== Secreted proteins in Pochonia chlamydosporia culture filtrate 3 days after adding Parascaris equorum eggs [1-416 of 1248] ==

Pochonia chlamydosporia is a soil fungus that parasitizes nematode eggs, breaking down the eggshell with secreted proteases and chitinases, and is studied as a biocontrol agent against parasitic worms. The fungus was grown for three days in a gelatin, peptone and yeast-extract liquid medium, then eggs of the horse roundworm Parascaris equorum were added. The culture was filtered and centrifuged to remove mycelium, and the cell-free filtrate collected three days after the eggs were added was analysed.

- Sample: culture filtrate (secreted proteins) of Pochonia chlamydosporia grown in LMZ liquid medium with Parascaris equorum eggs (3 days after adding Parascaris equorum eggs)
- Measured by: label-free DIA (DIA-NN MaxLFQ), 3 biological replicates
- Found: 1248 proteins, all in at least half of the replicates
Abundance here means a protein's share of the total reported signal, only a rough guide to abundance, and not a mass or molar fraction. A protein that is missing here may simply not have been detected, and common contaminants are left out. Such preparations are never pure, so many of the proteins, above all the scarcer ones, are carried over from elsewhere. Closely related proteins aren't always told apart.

1. VFPPC_14312 Kazal domain-containing protein	15%
2. VFPPC_07162 FAD-dependent pyridine nucleotide-disulfide oxidoreductase	6.3%
3. VFPPC_00107 Protein-arginine deiminase	3%
4. VFPPC_01697 alpha-1,2-Mannosidase	2.6%
5. VFPPC_13478 Histone H4	2.6%
6. VFPPC_09908 WSC domain-containing protein	2.4%
7. VFPPC_05776 Actin	2.4%
8. VFPPC_05285 Heat shock protein	2.3%
9. VFPPC_10790 Alpha-galactosidase	2.1%
10. VFPPC_14583 Carbohydrate-binding WSC domain-containing protein	2%
11. VFPPC_10463 Carbohydrate-binding protein	1.9%
12. VFPPC_03485 ATP synthase subunit beta	1.7%
13. VFPPC_07934 Heat shock protein 82	1.3%
14. VFPPC_14696 Hydrophobic surface binding protein A domain-containing protein	1.3%
15. VFPPC_08567 Non-hemolytic phospholipase C	1.3%
16. VFPPC_16561 ECM33-like protein	1.3%
17. VFPPC_00203 Glutamyl-tRNA(Gln) amidotransferase subunit A	1.1%
18. VFPPC_01382 60S ribosomal protein L8	1.1%
19. VFPPC_07487 Uncharacterized protein	1.1%
20. VFPPC_02793 Catalase	1.1%
21. VFPPC_15269 Peptidyl-prolyl cis-trans isomerase	1%
22. VFPPC_02468 FAD binding domain-containing protein	0.97%
23. VFPPC_15191 ATP synthase subunit alpha	0.95%
24. VFPPC_05714 Peptidase S8, subtilisin, Asp-active site protein	0.92%
25. VFPPC_03239 Glucan 1,3-beta-glucosidase	0.86%
26. VFPPC_09467 Pyridine nucleotide-disulfide oxidoreductase family protein	0.79%
27. VFPPC_00755 Glyceraldehyde-3-phosphate dehydrogenase	0.75%
28. VFPPC_06270 Alcohol oxidase	0.74%
29. VFPPC_01239 M6 family metalloprotease domain-containing protein	0.72%
30. VFPPC_01097 Histidine acid phosphatase family protein	0.69%
31. VFPPC_08042 Probable alpha/beta-glucosidase agdC	0.51%
32. VFPPC_03061 RhoGAP group protein	0.5%, detected in 2 of 3
33. VFPPC_01236 Subtilisin-like serine protease PR1J	0.49%
34. VFPPC_02209 beta-glucosidase	0.48%
35. VFPPC_14621 Riboflavin aldehyde-forming enzyme	0.43%
36. VFPPC_05086 RAB/GTPase	0.41%
37. VFPPC_10259 Flavin-binding monooxygenase	0.39%
38. VFPPC_13988 Nucleoside diphosphate kinase	0.38%
39. VFPPC_00234 Glyoxal oxidase-like protein	0.37%
40. VFPPC_10791 Beta-galactosidase	0.37%
41. VFPPC_12813 ADP-ribosylation factor	0.37%
42. VFPPC_16638 Translationally-controlled tumor protein homolog	0.35%
43. VFPPC_02236 Subtilisin	0.34%
44. VFPPC_02033 Extracellular dioxygenase	0.33%
45. VFPPC_05563 Protoporphyrinogen oxidase	0.32%, detected in 2 of 3
46. VFPPC_02190 Exo-beta-1,3-glucanase	0.32%
47. VFPPC_06946 TNT domain-containing protein	0.32%
48. VFPPC_10351 Purple acid phosphatase	0.31%
49. VFPPC_00393 Dolichyl-diphosphooligosaccharide--protein glycosyltransferase subunit 1	0.3%
50. VFPPC_13023 Glycosidase	0.3%
51. VFPPC_01606 Aspergillopepsin	0.29%
52. VFPPC_12922 peptidylprolyl isomerase	0.28%
53. VFPPC_01763 Extracellular metalloproteinase	0.27%
54. VFPPC_00315 Cell wall beta-glucan synthesis	0.26%
55. VFPPC_12987 Cytochrome c domain-containing protein	0.26%
56. VFPPC_06380 Carboxylic ester hydrolase	0.25%
57. VFPPC_05183 3-carboxymuconate cyclase	0.25%
58. VFPPC_07912 1,3-beta-glucanosyltransferase	0.25%
59. VFPPC_16306 Hirsutellin A toxin	0.23%
60. VFPPC_15838 40S ribosomal protein S4	0.23%
61. VFPPC_02549 Myosin-cross-reactive antigen family protein	0.23%
62. VFPPC_01556 Endonuclease/exonuclease/phosphatase family protein	0.23%
63. VFPPC_12735 Ribosomal protein S13, S15 family	0.21%
64. VFPPC_06446 Cu/Zn superoxide dismutase-related protein	0.21%
65. VFPPC_10208 Exonuclease III	0.21%
66. VFPPC_02375 Serine peptidase	0.21%
67. VFPPC_01610 Tubulin beta chain	0.2%
68. VFPPC_14173 DUF7907 domain-containing protein	0.2%
69. VFPPC_05309 Lactonohydrolase	0.2%
70. VFPPC_14365 60S ribosomal protein L34	0.2%, detected in 2 of 3
71. VFPPC_07804 Glycoside hydrolase family 64	0.19%
72. VFPPC_07178 AA1-like domain-containing protein	0.19%
73. vcp1 Alkaline serine protease	0.19%
74. Lys3 Secreted LysM effector Lys3	0.19%
75. VFPPC_00981 1,3-beta-glucanosyltransferase	0.19%
76. VFPPC_15608 Guanine nucleotide-binding protein alpha-2 subunit	0.18%
77. VFPPC_10217 Phosphoglycerate kinase	0.18%
78. VFPPC_10768 Alpha-1,3-glucanase/mutanase	0.18%
79. VFPPC_02705 Glyoxal oxidase	0.18%
80. VFPPC_09581 NLP/P60 protein	0.17%
81. VFPPC_13310 Uncharacterized protein	0.17%
82. VFPPC_04247 Adenosylhomocysteinase	0.17%
83. VFPPC_17923 Multidrug resistance protein	0.16%
84. VFPPC_06202 Carboxylic ester hydrolase	0.16%
85. VFPPC_09165 DNA replication factor C subunit Rfc2	0.16%
86. VFPPC_15651 Small GTPase-binding protein	0.16%
87. VFPPC_01822 Amidase family protein	0.16%
88. VFPPC_13256 WSC domain-containing protein	0.16%
89. VFPPC_11691 Exonuclease III	0.16%
90. VFPPC_02165 Peptide hydrolase	0.15%
91. VFPPC_09787 Peptidyl-prolyl cis-trans isomerase	0.15%
92. VFPPC_06469 Amidase	0.15%
93. VFPPC_13666 40S ribosomal protein S9	0.15%
94. VFPPC_14494 Copper acquisition factor BIM1-like domain-containing protein	0.14%
95. VFPPC_07726 Alpha-galactosidase	0.14%
96. VFPPC_09454 Isocitrate dehydrogenase	0.14%
97. VFPPC_14524 Profilin	0.14%
98. VFPPC_01632 Glycosidase	0.14%
99. VFPPC_07063 Malate dehydrogenase	0.13%
100. VFPPC_03197 tripeptidyl-peptidase II	0.13%
101. VFPPC_12843 GTP-binding nuclear protein	0.13%
102. VFPPC_04839 Elongation factor 1-alpha	0.13%
103. VFPPC_16513 Phosphoglycerate mutase	0.13%
104. VFPPC_09214 Protein disulfide-isomerase	0.12%
105. VFPPC_04965 Carboxylic ester hydrolase	0.12%
106. VFPPC_14356 Histone H2B	0.12%
107. VFPPC_16144 Small secreted protein	0.12%
108. VFPPC_07717 1-alkyl-2-acetylglycerophosphocholine esterase	0.12%
109. VFPPC_00047 Beta-hexosaminidase	0.12%
110. VFPPC_00530 Alpha/beta hydrolase fold domain-containing protein	0.12%
111. VFPPC_13960 GTP-binding protein ypt7	0.12%
112. VFPPC_03296 Peptidoglycan-binding domain-containing protein	0.12%
113. VFPPC_05373 Cell wall glycosyl hydrolase YteR	0.11%
114. VFPPC_09266 Major allergen Asp f 2-like protein	0.11%
115. VFPPC_03472 Secretion-related small GTPase	0.11%
116. VFPPC_08193 Histone H2A	0.11%
117. VFPPC_08529 CFEM domain-containing protein	0.11%
118. VFPPC_14019 Uncharacterized protein	0.11%
119. VFPPC_07262 Tripsin	0.11%
120. VFPPC_09222 14-3-3 domain-containing protein	0.1%
121. VFPPC_02061 Aldehyde dehydrogenase	0.1%
122. VFPPC_09531 Cerato-platanin domain-containing protein	0.1%
123. VFPPC_01667 Outer membrane autotransporter protein	0.1%
124. VFPPC_10443 Alkaline serine protease P32	0.099%
125. VFPPC_12945 40S ribosomal protein S5	0.099%
126. VCC1 chitinase	0.097%
127. VFPPC_01018 5-methyltetrahydropteroyltriglutamate--homocysteine S-methyltransferase	0.095%
128. VFPPC_15579 60S ribosomal protein L2	0.094%
129. VFPPC_03408 Aspartic-type endopeptidase (CtsD)	0.093%
130. VFPPC_10020 Metalloprotease	0.093%
131. VFPPC_08240 ATP-dependent RNA helicase DBP2	0.093%
132. VFPPC_04755 fumarate hydratase	0.093%
133. VFPPC_11931 Amidase	0.092%
134. VFPPC_13488 Peptidase inhibitor i9 domain-containing protein	0.091%
135. VFPPC_08979 Dynein heavy chain, cytoplasmic	0.091%
136. VFPPC_02779 Uracil-5-carboxylate decarboxylase	0.091%
137. VFPPC_16950 Neutral protease 2	0.09%
138. VFPPC_13621 Cell wall protein PhiA	0.088%
139. VFPPC_16015 Ubiquitin	0.087%
140. VFPPC_04971 Glycoside hydrolase family 92 protein	0.086%
141. VFPPC_07455 Alpha/beta-hydrolase	0.085%
142. VFPPC_10193 Non-hemolytic phospholipase C	0.085%
143. VFPPC_04452 40S ribosomal protein S3	0.083%
144. VFPPC_01202 NADP-dependent glycerol dehydrogenase	0.082%
145. VFPPC_00656 6-phosphogluconate dehydrogenase, decarboxylating	0.082%
146. VFPPC_07787 Carbohydrate-binding domain, family 9-like, subgroup	0.079%
147. VFPPC_09973 Citrate synthase	0.078%
148. VFPPC_00690 Ribosomal protein L6	0.078%
149. VFPPC_03147 Transketolase	0.078%
150. VFPPC_08750 Cyclin-dependent kinases regulatory subunit	0.078%
151. VFPPC_14178 Endo-chitosanase	0.077%
152. VFPPC_01779 Extracelular serine carboxypeptidase	0.077%
153. VFPPC_07849 Extracellular membrane protein, CFEM domain-containing protein	0.077%
154. VFPPC_14677 alkaline phosphatase	0.077%
155. VFPPC_13618 4-aminobutyrate aminotransferase	0.076%
156. VFPPC_01332 GPI anchored protein	0.076%
157. VFPPC_04361 Cell division cycle protein 48	0.075%
158. VFPPC_12748 Nucleosome binding protein	0.075%
159. VFPPC_08112 Phospholipase A2	0.074%
160. VFPPC_09399 Glutaminase GtaA	0.073%
161. VFPPC_06381 Metalloprotease 1 protein	0.073%
162. VFPPC_02917 Eukaryotic peptide chain release factor subunit 1	0.072%
163. VFPPC_01046 alcohol dehydrogenase	0.071%
164. VFPPC_16556 1,3-beta-glucanosyltransferase	0.07%
165. VFPPC_07771 26S protease regulatory subunit 6B	0.07%
166. VFPPC_03009 ATP-dependent RNA helicase eIF4A	0.07%
167. VFPPC_12693 Stress responsive alpha-beta barrel	0.068%
168. VFPPC_05974 Formate dehydrogenase	0.068%
169. VFPPC_05872 ATP-dependent RNA helicase DED1	0.068%
170. VFPPC_05721 Floculation protein FLO1	0.068%
171. VFPPC_04617 High mobility group protein	0.067%
172. VFPPC_08459 Rab5-like protein ypt5 protein	0.067%
173. VFPPC_16033 DUF1524 domain-containing protein	0.067%
174. VFPPC_04967 E1 ubiquitin-activating enzyme	0.067%
175. katG Catalase-peroxidase	0.066%
176. VFPPC_05190 Carbohydrate binding family 6	0.066%
177. VFPPC_00971 ADP/ATP translocase	0.066%
178. VFPPC_01107 isoleucine--tRNA ligase	0.065%
179. VFPPC_06388 Uncharacterized protein	0.063%
180. VFPPC_07774 Saccharopine dehydrogenase	0.062%
181. VFPPC_10997 Myosin-crossreactive antigen	0.062%
182. VFPPC_04419 Heat shock protein 78, mitochondrial	0.061%
183. VFPPC_03695 Glycosyl hydrolase, family 92 protein	0.061%
184. VFPPC_01004 homocitrate synthase	0.061%
185. VFPPC_15442 Tubulin alpha chain	0.061%
186. VFPPC_08824 26S proteasome regulatory subunit RPN11	0.06%
187. VFPPC_07651 Mannan endo-1,6-alpha-mannosidase	0.059%
188. VFPPC_07860 Alkaline phosphatase	0.059%
189. VFPPC_13738 RHO protein GDP dissociation inhibitor containing protein	0.059%
190. VFPPC_10701 Alpha-glucosidase	0.059%
191. VFPPC_07015 Carboxypeptidase	0.058%
192. VFPPC_10088 Cerevisin	0.057%
193. VFPPC_14642 Aminopeptidase	0.057%
194. VFPPC_14262 Proteinase T-like protein	0.056%
195. VFPPC_07765 Vacuolar protease A	0.056%
196. VFPPC_00747 Heat shock protein 60, mitochondrial	0.055%
197. VFPPC_08362 non-chaperonin molecular chaperone ATPase	0.055%
198. VFPPC_01992 Plasma membrane ATPase	0.055%
199. VFPPC_12954 alanine--glyoxylate transaminase	0.055%
200. VFPPC_04759 Peroxisomal membrane protein	0.055%
201. VFPPC_01551 Endoplasmic reticulum chaperone BiP	0.054%
202. VFPPC_01444 Polyadenylate-binding protein	0.054%
203. VFPPC_14624 60S ribosomal protein L30	0.053%, detected in 2 of 3
204. VFPPC_03611 Probable glucan endo-1,3-beta-glucosidase eglC	0.053%
205. VFPPC_05424 Acetyl xylanesterase	0.052%
206. VFPPC_15129 Extracellular matrix protein	0.052%
207. VFPPC_08210 Aconitate hydratase, mitochondrial	0.051%
208. VFPPC_16346 Uncharacterized protein	0.051%
209. VFPPC_14208 Amidohydrolase 3	0.051%
210. VFPPC_06073 HAD superfamily hydrolase	0.05%
211. VFPPC_14562 60S ribosomal protein L36	0.05%, detected in 2 of 3
212. VFPPC_04881 beta-N-acetylhexosaminidase	0.05%
213. VFPPC_07833 60S ribosomal protein L16	0.05%, detected in 2 of 3
214. VFPPC_06475 Carboxypeptidase	0.05%
215. VFPPC_04251 Succinate dehydrogenase [ubiquinone] iron-sulfur subunit, mitochondrial	0.049%
216. VFPPC_08571 Metalloprotease 1	0.049%
217. VFPPC_16499 DUF7907 domain-containing protein	0.049%
218. VFPPC_11129 Methyltransferase SirN-like protein	0.048%
219. VFPPC_12946 40S ribosomal protein S25	0.047%, detected in 2 of 3
220. VFPPC_09114 Heat shock protein SSC1, mitochondrial	0.047%
221. VFPPC_04225 Trehalase	0.047%
222. VFPPC_02866 WD repeat-containing protein	0.047%, detected in 2 of 3
223. VFPPC_07875 Superoxide dismutase	0.047%
224. VFPPC_05954 Extracellular tungstate binding protein	0.047%
225. VFPPC_04865 Insect cuticle binding adhesin, Mad1	0.046%
226. VFPPC_18257 Endo-1,4-beta-xylanase D	0.046%
227. VFPPC_02294 Aminopeptidase	0.046%
228. VFPPC_08511 Beta-galactosidase	0.045%
229. VFPPC_08258 Ran/spi1 binding protein	0.044%
230. VFPPC_10442 Galactose oxidase	0.043%
231. VFPPC_02440 Expression library immunization antigen 1	0.043%
232. VFPPC_07786 Amine oxidase	0.043%
233. VFPPC_02949 40S ribosomal protein S18	0.043%
234. VFPPC_13319 Serine/threonine-protein phosphatase	0.042%
235. VFPPC_08178 Dihydrolipoyl dehydrogenase	0.042%
236. VFPPC_08113 Carboxypeptidase	0.042%
237. VFPPC_09739 1-alkyl-2-acetylglycerophosphocholine esterase	0.042%
238. VFPPC_05459 Fructose-bisphosphate aldolase	0.042%
239. VFPPC_15443 40S ribosomal protein S6	0.041%
240. VFPPC_04177 EGF-like domain-containing protein	0.041%
241. VFPPC_03126 Spermidine synthase	0.041%
242. VFPPC_09939 chitinase	0.041%
243. VFPPC_04879 2-methylcitrate dehydratase	0.04%
244. VFPPC_06343 C6 transcription factor	0.04%
245. VFPPC_07123 Ribosome biogenesis protein NOP53	0.04%
246. VFPPC_05566 Glucose-6-phosphate 1-dehydrogenase	0.04%
247. VFPPC_01427 alanine transaminase	0.039%
248. VFPPC_08088 Xylulose-5-phosphate phosphoketolase	0.039%
249. VFPPC_05231 Aspartate aminotransferase	0.039%
250. VFPPC_08263 Guanine nucleotide-binding protein beta subunit	0.038%
251. VFPPC_08387 Sphingolipid long chain base-responsive protein PIL1	0.038%
252. VFPPC_14691 Peptide hydrolase	0.038%
253. VFPPC_06956 40S ribosomal protein S19	0.038%
254. VFPPC_03228 Fumarylacetoacetase	0.037%
255. VFPPC_02333 Peptidase	0.037%
256. VFPPC_03046 Uridylate kinase	0.037%
257. VFPPC_16091 40S ribosomal protein S11	0.037%
258. VFPPC_00049 alpha,alpha-trehalase	0.037%
259. VFPPC_06151 ornithine decarboxylase	0.036%
260. VFPPC_12925 CFEM domain-containing protein	0.036%
261. VFPPC_10733 Isoamyl alcohol	0.036%
262. VFPPC_01303 Carbohydrate-binding WSC	0.035%
263. VFPPC_07213 Beta-1,3-endoglucanase	0.035%
264. VFPPC_12907 Glycoside hydrolase, superfamily	0.035%
265. VFPPC_00799 Acetyl-coenzyme A synthetase	0.035%
266. VFPPC_10548 Lysozyme	0.034%
267. VFPPC_14656 Protein BIG1	0.034%
268. VFPPC_09290 ADP-ribosylation factor 6	0.033%
269. VFPPC_05097 FAD binding domain-containing protein	0.033%
270. VFPPC_03539 Heat shock protein Hsp88	0.033%
271. VFPPC_07350 Peptide-N4-(N-acetyl-beta-glucosaminyl)asparagine amidase A	0.033%
272. VFPPC_02823 Transcriptional regulator	0.032%
273. VFPPC_14491 Peptidyl-prolyl cis-trans isomerase	0.032%
274. VFPPC_15702 60S ribosomal protein L27a	0.032%
275. VFPPC_13922 DNase1 protein	0.031%
276. VFPPC_03576 Fatty acid synthase beta subunit dehydratase	0.031%, detected in 2 of 3
277. VFPPC_15095 phosphoglucomutase (alpha-D-glucose-1,6-bisphosphate-dependent)	0.031%
278. VFPPC_06147 Lipase	0.03%
279. VFPPC_16473 hydroxyacylglutathione hydrolase	0.03%
280. VFPPC_13442 Alcohol acetyltransferase	0.03%
281. VFPPC_03024 60S acidic ribosomal protein P0	0.03%
282. VFPPC_14438 Ferro-O2-oxidoreductase	0.03%, detected in 2 of 3
283. VFPPC_05969 Nlp/p60	0.03%
284. VFPPC_14818 Multifunctional fusion protein	0.03%
285. VFPPC_02459 40S ribosomal protein S7	0.03%
286. VFPPC_14282 DUF221 domain-containing protein	0.03%
287. VFPPC_05493 Enolase	0.029%
288. VFPPC_05056 Metallopeptidase MepB	0.029%
289. VFPPC_17803 Cell wall galactomannoprotein Mp2/allergen F17-like protein	0.029%
290. VFPPC_00688 Aminomethyltransferase	0.029%
291. VFPPC_05348 Cell wall glycosyl hydrolase protein	0.029%
292. VFPPC_15062 60S ribosomal protein L5	0.029%
293. VFPPC_07465 Serine hydroxymethyltransferase	0.029%
294. VFPPC_03200 Malate dehydrogenase	0.029%
295. VFPPC_10172 Probable dipeptidyl-aminopeptidase B	0.029%
296. VFPPC_00654 chitinase	0.029%
297. VFPPC_06379 Cupredoxin	0.028%
298. VFPPC_07980 40S ribosomal protein S20	0.028%, detected in 2 of 3
299. VFPPC_00390 Inorganic pyrophosphatase	0.028%
300. VFPPC_13022 Carboxy-cis,cis-muconate cyclase	0.028%
301. VFPPC_10767 AIF-like mitochondrial oxidoreductase (Nfrl)	0.028%
302. VFPPC_02945 Carboxypeptidase	0.028%
303. VFPPC_08717 Cysteine-rich secretory protein family	0.027%
304. VFPPC_13616 Ornithine aminotransferase	0.027%
305. VFPPC_14641 Glycosyl hydrolase family 2	0.026%
306. VFPPC_00414 UTP--glucose-1-phosphate uridylyltransferase	0.026%
307. VFPPC_03483 Cytochrome c oxidase polypeptide V	0.026%
308. VFPPC_09155 glutamine--fructose-6-phosphate transaminase (isomerizing)	0.026%
309. VFPPC_15580 Ribosomal protein	0.026%
310. VFPPC_06322 DUF7907 domain-containing protein	0.026%
311. VFPPC_14039 D-lactate dehydratase	0.026%
312. VFPPC_00383 methylmalonate-semialdehyde dehydrogenase (CoA acylating)	0.025%
313. VFPPC_01602 tyrosinase	0.025%
314. VFPPC_02552 AMP-binding domain-containing protein	0.025%
315. VFPPC_01086 Aspartate aminotransferase	0.025%
316. VFPPC_12815 60S ribosomal protein L6	0.025%
317. VFPPC_05215 isopentenyl-diphosphate Delta-isomerase	0.025%
318. VFPPC_13049 60S ribosomal protein L13	0.025%
319. VFPPC_01857 Aldose 1-epimerase	0.024%
320. VFPPC_16295 Saccharopine dehydrogenase	0.024%
321. VFPPC_02538 Peptide hydrolase	0.024%
322. VFPPC_04695 Isovaleryl-CoA dehydrogenase, mitochondrial	0.024%
323. VFPPC_13590 Inorganic pyrophosphatase	0.024%
324. VFPPC_03369 ribonuclease T1	0.024%
325. VFPPC_07900 26S protease regulatory subunit 4	0.024%
326. VFPPC_02657 Triosephosphate isomerase	0.023%
327. VFPPC_13010 60S ribosomal protein L20	0.023%
328. VFPPC_10313 Alpha-N-acetylglucosaminidase	0.023%
329. VFPPC_04515 Probable Xaa-Pro aminopeptidase P	0.023%
330. VFPPC_09302 Uncharacterized protein	0.023%
331. VFPPC_04789 ATP-dependent RNA helicase SUB2	0.023%
332. VFPPC_06098 Glycosyl hydrolases family 25 domain-containing protein	0.023%
333. VFPPC_16485 Protein YOP1	0.023%
334. VFPPC_14049 Carbohydrate-binding domain, family 9-like, subgroup	0.022%
335. VFPPC_05351 beta-N-acetylhexosaminidase	0.022%
336. VFPPC_09641 Trypsin	0.022%
337. VFPPC_01611 3'(2'),5'-bisphosphate nucleotidase	0.022%
338. VFPPC_00645 Dipeptidyl-peptidase V	0.022%
339. VFPPC_03553 Phytase A	0.022%
340. VFPPC_00200 Pyroglutamyl peptidase type I	0.022%
341. VFPPC_01756 Covalently-linked cell wall protein	0.022%
342. VFPPC_05157 Glycoside hydrolase family 16	0.022%
343. VFPPC_13367 Endo-1,3(4)-beta-glucanase	0.022%
344. VFPPC_13918 Glycoside hydrolase subgroup catalytic core protein	0.021%
345. VFPPC_04565 60S ribosomal protein L17	0.021%
346. VFPPC_05926 Isoflavone reductase family protein	0.021%
347. VFPPC_16115 Ribosomal protein L14	0.021%
348. VFPPC_07414 1,3-beta-glucanosyltransferase	0.021%
349. VFPPC_03058 FAD binding domain-containing protein	0.021%
350. VFPPC_09716 Mitochondrial peroxiredoxin PRX1	0.021%, detected in 2 of 3
351. VFPPC_00233 Carboxylic ester hydrolase	0.021%
352. VFPPC_15617 Outer mitochondrial membrane protein porin	0.021%
353. VFPPC_10419 Alpha-1,2-mannosidase subfamily	0.021%
354. VFPPC_07136 Acetyltransferase component of pyruvate dehydrogenase complex	0.021%
355. VFPPC_01092 coproporphyrinogen oxidase	0.021%
356. VFPPC_13415 Ribosomal protein L1	0.021%
357. VFPPC_11172 Flavocytochrome c	0.021%
358. VFPPC_03620 Glucoamylase	0.021%
359. VFPPC_13517 Uncharacterized protein	0.021%
360. VFPPC_09094 Disulfide isomerase	0.021%
361. VFPPC_08427 Succinate-semialdehyde dehydrogenase	0.021%
362. VFPPC_00889 Glutathione reductase	0.021%
363. VFPPC_05664 60S ribosomal protein L4	0.02%
364. VFPPC_07282 Leukotriene A(4) hydrolase	0.02%
365. VFPPC_00634 60S ribosomal protein L11	0.02%
366. VFPPC_00195 ATP-binding cassette sub-family E member 1	0.02%
367. VFPPC_13768 Small GTPase superfamily, Ras type	0.02%
368. VFPPC_11242 Heatshock protein Hsp150	0.02%
369. VFPPC_18672 60S ribosomal protein L7	0.02%, detected in 2 of 3
370. VFPPC_11167 Ankyrin repeats (3 copies) domain-containing protein	0.02%
371. VFPPC_07485 Glucose-6-phosphate isomerase	0.019%
372. VFPPC_00295 Tubulin alpha chain	0.019%
373. VFPPC_00982 Large ribosomal subunit protein uL30m	0.019%
374. VFPPC_03866 Outer membrane autotransporter barrel protein	0.019%
375. VFPPC_08246 30S ribosomal protein S9	0.019%
376. VFPPC_10995 Beta-hexosaminidase	0.019%
377. VFPPC_05161 Glycosyl hydrolase	0.019%
378. VFPPC_09104 Nucleolar GTP-binding protein 1	0.019%
379. VFPPC_07800 Non-reducing end beta-L-arabinofuranosidase-like GH127 middle domain-containing protein	0.019%
380. VFPPC_15156 Uncharacterized protein	0.019%
381. VFPPC_06959 Uncharacterized protein	0.019%
382. VFPPC_13695 60S ribosomal protein L24	0.019%
383. VFPPC_07515 Uncharacterized protein	0.018%
384. VFPPC_03180 Cell wall glucanosyltransferase Mwg2	0.018%
385. VFPPC_00170 Secreted protein	0.018%
386. VFPPC_13940 Histidine acid phosphatase	0.018%
387. VFPPC_07807 Glycoside hydrolase family 30	0.018%
388. VFPPC_03323 WSC domain-containing protein	0.018%
389. VFPPC_06537 Succinate-semialdehyde dehydrogenase	0.018%
390. VFPPC_12897 60S ribosomal protein L3	0.018%
391. VFPPC_00384 Calnexin	0.018%
392. VFPPC_08592 Aspartic endopeptidase	0.018%
393. VFPPC_09486 Prohibitin	0.018%
394. Lys4 Secreted LysM effector Lys4	0.018%
395. VFPPC_11255 Phosphorylcholine phosphatase	0.018%
396. VFPPC_16692 DUF866 domain-containing protein	0.018%
397. VFPPC_09975 Isocitrate lyase	0.018%
398. VFPPC_13004 peptidylprolyl isomerase	0.017%
399. VFPPC_14242 Eukaryotic ribosomal protein L18	0.017%
400. VFPPC_01797 40S ribosomal protein S14 (CRP2)	0.017%
401. VFPPC_11239 Lysophospholipase	0.017%
402. VFPPC_06541 Subtilisin-like protease	0.017%
403. VFPPC_08520 Dienelactone hydrolase family	0.017%
404. VFPPC_06204 WSC domain-containing protein	0.017%
405. VFPPC_08586 Chitinase 18-18	0.017%
406. VFPPC_02788 Ribosomal protein S22, S8 family	0.017%
407. VFPPC_08176 RNP domain-containing protein	0.017%
408. VFPPC_09609 Indoleamine 2,3-dioxygenase	0.017%
409. VFPPC_00454 Proteasome subunit alpha type	0.017%
410. RPS1 Small ribosomal subunit protein eS1	0.016%
411. VFPPC_03204 Glutathione hydrolase	0.016%
412. VFPPC_04912 isocitrate dehydrogenase (NAD(+))	0.016%, detected in 2 of 3
413. VFPPC_06237 alpha-glucosidase	0.016%
414. VFPPC_13139 NADH dehydrogenase [ubiquinone] flavoprotein 1, mitochondrial	0.016%
415. VFPPC_09587 Ribosomal protein L22e	0.016%
416. VFPPC_10813 Right handed beta helix region domain-containing protein	0.016%

Secreted hydrolases are prominent, including subtilisin-like serine proteases, an M6 metalloprotease, glucanases and glycosidases, along with WSC-domain cell-wall proteins. Histone H4, actin, ATP synthase subunits and heat shock proteins also rank high, so part of the filtrate likely comes from lysed or autolysing hyphae and not only from secretion. Only fungal sequences were searched, so any proteins released from the roundworm eggs would not be detected.